Atp2b4 Plasma membrane calcium-transporting ATPase 4 in Rattus norvegicus

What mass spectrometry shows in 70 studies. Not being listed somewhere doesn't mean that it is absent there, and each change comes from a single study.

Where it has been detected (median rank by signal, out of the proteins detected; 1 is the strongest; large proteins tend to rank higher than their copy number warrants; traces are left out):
medial amygdala  rank 100 of 4500 (1 study)
blood  rank 83 of 1400 (1 study)
cerebral cortex  rank 220 of 3900 (1 study)
medial prefrontal cortex  rank 240 of 4500 (1 study)
frontal cortex  rank 340 of 5800 (2 studies, 320 to 360)
neocortex  rank 250 of 3300 (1 study)
brain  rank 330 of 3200 (9 studies, middle half 280 to 490)
lateral septum  rank 430 of 3800 (1 study)
colon  rank 330 of 1800 (1 study)
hippocampus  rank 570 of 4400 (9 studies, middle half 430 to 640)
cerebellum molecular layer  rank 690 of 5100 (1 study)
biotube graft  rank 430 of 1600 (1 study)
neurointermediate lobe of pituitary  rank 980 of 7400 (2 studies, 860 to 1100)
nucleus accumbens  rank 940 of 5900 (2 studies, 820 to 1100)
lung  rank 940 of 5100 (3 studies, 520 to 1000)
C6 cells  rank 500 of 1300 (1 study)
spinal cord  rank 1400 of 5500 (4 studies, 710 to 2900)
glomerulus  rank 1600 of 6200 (1 study)
spleen  rank 1100 of 2600 (1 study)
kidney  rank 1600 of 5100 (5 studies, 480 to 2100)
visual cortex  rank 1000 of 1900 (1 study)
cerebellar white matter  rank 1600 of 4900 (1 study)
prostate  rank 1500 of 3900 (1 study)
cultured neuronal cells  rank 1900 of 6300 (1 study)
INS-1 cells  rank 1700 of 5000 (1 study)
testis  rank 1300 of 2900 (3 studies, 1200 to 1800)
cortical neurons  rank 1700 of 4700 (1 study)
spinal dorsal horn  rank 1000 of 1700 (1 study)
kidney tubules  rank 2000 of 5900 (1 study)
cardiomyocytes  rank 1700 of 4000 (3 studies, 540 to 2100)
INS-1 832/13 cells  rank 1800 of 3200 (1 study)
Sertoli cells  rank 2200 of 4400 (1 study)
spermatocytes  rank 2300 of 4300 (1 study)
PC12 cells  rank 2100 of 3600 (1 study)
spermatids  rank 2400 of 4200 (1 study)
heart left ventricle  rank 2400 of 3900 (1 study)
heart  rank 2900 of 5500 (4 studies, 2500 to 3900)
trigeminal ganglion  rank 2800 of 4800 (1 study)
left atrium  rank 3200 of 5600 (1 study)
right atrium  rank 3400 of 5700 (1 study)
submandibular gland  rank 3100 of 4700 (1 study)
right ventricle  rank 3300 of 5300 (1 study)
INS-1E cells  rank 4700 of 10000 (1 study)
left ventricle  rank 3500 of 5400 (1 study)
bone marrow mesenchymal stromal cells  rank 4100 of 7300 (1 study)

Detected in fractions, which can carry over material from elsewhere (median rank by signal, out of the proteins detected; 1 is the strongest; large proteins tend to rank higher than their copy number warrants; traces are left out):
frontal cortex, synaptosomes  rank 190 of 6700 (1 study)
prefrontal cortex, synaptosomes  rank 120 of 1800 (1 study)
hippocampus, synaptosomes  rank 290 of 2100 (1 study)
hippocampus, synaptoneurosomes  rank 400 of 3800 (1 study)
striatum, membranes  rank 480 of 2400 (1 study)
L6 myoblasts, membranes  rank 830 of 6200 (1 study)
cultured neuronal cells, culture medium  rank 630 of 2900 (1 study)
cultured neurons, membranes  rank 690 of 2300 (1 study)
INS-1E cells, nucleus  rank 2400 of 9300 (1 study)

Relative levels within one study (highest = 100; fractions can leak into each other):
brain 100, lung 24, kidney 8, testis 7, down to skeletal muscle 3
lung 100, testis 47, kidney 37, skeletal muscle 17
fractions of INS-1E cells: nucleus 100, membranes 46, whole 32, cytoplasm 6

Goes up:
hippocampus of 8.5-month-old male rats; NHE6 knockout vs wild type: 2.3x (n=7)
neonatal rat ventricular myocytes in culture; Tbx18 transduction vs GFP transduction: 2.2x (n=5)

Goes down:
colon tissue of rats; TNBS-induced ulcerative colitis vs untreated control: 1.8x (n=3)

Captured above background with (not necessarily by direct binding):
pull-downs from primary rat cortical neuron cultures; Lys63-ubiquitin pull-down vs control pull-down: 5.9x (n=3)

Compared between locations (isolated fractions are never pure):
Rattus norvegicus brain; synaptic vesicle fraction vs synaptosome fraction: 2.5x lower (n=3)
Rattus norvegicus; brain vs liver: quantified only in brain (n=3)
Rattus norvegicus INS-1E cells; cytoplasm vs total lysate: 7.9x lower (n=3)
Rattus norvegicus INS-1E cells; nucleus vs total lysate: 3.1x higher (n=3)
Rattus norvegicus; kidney vs lung: 2.7x lower (n=8, technical repeats)
Rattus norvegicus; liver vs brain: 56x lower (n=8, technical repeats)
Rattus norvegicus; lung vs kidney: 2.5x higher (n=4)
Rattus norvegicus; leg muscle vs kidney: 1.9x lower (n=4)

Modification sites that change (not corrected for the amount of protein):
S328 phosphorylation (Q64542): kidney of Wistar rats; cyclosporine A (3 weeks) vs saline vehicle: 1.5x lower (n=4)